## PP_2793 (Acyl-CoA dehydrogenase family protein) in Pseudomonas putida

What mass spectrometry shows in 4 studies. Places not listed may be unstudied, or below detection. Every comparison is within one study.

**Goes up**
• Pseudomonas putida KT2440 engineered strain 2595 | 24 h vs 8 h in deepwell plates | quantified only in deepwell 24 h (n=3)
• Pseudomonas putida KT2440 engineered strain 2595 | 48 h vs 8 h in deepwell plates | quantified only in deepwell 48 h (n=3)
• Pseudomonas putida KT2440 engineered strain 2595 | 24 h vs 8 h in tubes | quantified only in tube 24 h (n=3)
• Pseudomonas putida KT2440 engineered strain 2595 | 48 h vs 8 h in tubes | quantified only in tube 48 h (n=3)
• Pseudomonas putida KT2440 cultures | CRISPRi of PP_0226, PP_0597, PP_4678 vs control strain | 1.7x (n=3)
• Pseudomonas putida KT2440 isoprenol-producing CRISPRi strains | CRISPRi of PP_0812, PP_0815 vs control strain | 3.8x (n=3)
• Pseudomonas putida KT2440 isoprenol-producing CRISPRi strains | CRISPRi of PP_0812, PP_1769 vs control strain | 2.9x (n=3)
• Pseudomonas putida KT2440 isoprenol-producing CRISPRi strains | CRISPRi of PP_0812, PP_4189 vs control strain | 3x (n=3)
• Pseudomonas putida KT2440 isoprenol-producing CRISPRi strains | CRISPRi of PP_0813, PP_0814, PP_1769 vs control strain | 2.8x (n=3); this study has 2 more such comparisons
• Pseudomonas putida KT2440 CRISPRi strains engineered for isoprenol production | CRISPRi PP_0368+PP_0437 vs control strain | 2.6x (n=3)
• Pseudomonas putida KT2440 CRISPRi strains engineered for isoprenol production | CRISPRi PP_0368+PP_0528+PP_0812 vs control strain | 2.3x (n=3)
• Pseudomonas putida KT2440 CRISPRi strains engineered for isoprenol production | CRISPRi PP_0368+PP_0751+PP_0812+PP_0815 vs control strain | 4.8x (n=3)
• Pseudomonas putida KT2440 CRISPRi strains engineered for isoprenol production | CRISPRi PP_0368+PP_0751+PP_0812 vs control strain | 3.1x (n=3); this study has 16 more such comparisons

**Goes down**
• engineered Pseudomonas putida KT2440 strain 2162 cells | gacA deletion vs parent strain | 2.2x (n=4)
• Pseudomonas putida KT2440 cells | 0.5 uM PQQ vs DMSO, start-phase culture | 6.5x (n=4)
• Pseudomonas putida KT2440 cells | 50 uM PQQ vs DMSO, start-phase culture | 7.2x (n=4)